Dmel\CG8360 Cytidine deaminase in Drosophila melanogaster

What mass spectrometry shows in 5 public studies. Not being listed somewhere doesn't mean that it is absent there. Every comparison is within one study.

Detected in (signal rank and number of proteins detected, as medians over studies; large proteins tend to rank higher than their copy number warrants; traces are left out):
- testis; #1900 of 5700 (1 study)
- head; #3100 of 5100 (2 studies, 2500 to 3600)

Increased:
- heterozygous atg2 mutation vs mtDNA mutator alone [whole third instar Drosophila melanogaster larvae]: 1.6× (n=4)

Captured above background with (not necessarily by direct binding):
- RNA:ISD hybrid vs single-stranded ISD DNA [nucleic acid affinity pull-downs from lysates of whole Drosophila melanogaster flies]: quantified only in RNA:DNA hybrid (n=3)